**Prophenoloxidase (ProPO1), Aedes aegypti**

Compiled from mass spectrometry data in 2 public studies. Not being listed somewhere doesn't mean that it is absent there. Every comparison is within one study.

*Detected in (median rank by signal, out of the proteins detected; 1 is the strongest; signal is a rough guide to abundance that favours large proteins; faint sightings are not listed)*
• embryo (Aedes aegypti with Wolbachia pipientis) [#520 of 1000 (1 study)]
• midgut [#1700 of 2900 (1 study)]

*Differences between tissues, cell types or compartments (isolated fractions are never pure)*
• early embryo vs testis, in Aedes aegypti: 3.7-fold higher (n=3)